CZIB – CXXC motif containing zinc binding protein, Sus scrofa

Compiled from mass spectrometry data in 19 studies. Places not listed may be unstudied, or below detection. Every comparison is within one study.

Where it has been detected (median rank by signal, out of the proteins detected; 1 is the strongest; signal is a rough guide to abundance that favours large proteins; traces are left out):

fermented sausage (Sus scrofa with Lactococcus lactis): rank 220 of 1900 (1 study)
skeletal muscle: rank 730 of 3000 (1 study)
pancreas: rank 1200 of 6500 (2 studies, 920 to 1400)
lung: rank 1100 of 4200 (2 studies)
longissimus dorsi muscle: rank 1200 of 5100 (1 study)
pancreatic ductal organoids: rank 1500 of 8300 (1 study)
liver: rank 1300 of 5600 (1 study)
granulosa cells: rank 1100 of 3100 (1 study)
anterior pituitary cells: rank 1800 of 6400 (1 study)
lung: rank 1600 of 4600 (1 study)
cerebral cortex: rank 1600 of 4600 (1 study)
heart left ventricle: rank 1500 of 3500 (1 study)
kidney: rank 1500 of 3300 (1 study)
caudate nucleus: rank 2000 of 5100 (1 study)
endometrium: rank 2100 of 5100 (1 study)
airway leukocytes: rank 1500 of 2400 (1 study)
distal colon: rank 1700 of 3200 (1 study)
heart: rank 1500 of 2400 (1 study)
lung upper lobe: rank 1800 of 2900 (1 study)
lung lower lobe: rank 1900 of 3200 (1 study)

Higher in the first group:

6 months vs 0 months old, large-body Lijiang pigs [longissimus dorsi muscle of large-body Lijiang pigs]: 1.6x (n=3)
6 months vs 0 months old, small-body Lijiang pigs [longissimus dorsi muscle of small-body Lijiang pigs]: 1.7x (n=3)

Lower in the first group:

Duchenne muscular dystrophy model (DMD exon 52 deletion) vs wild type [skeletal muscle (tibialis cranialis) of 3.5-month-old pigs]: 1.8x (n=3)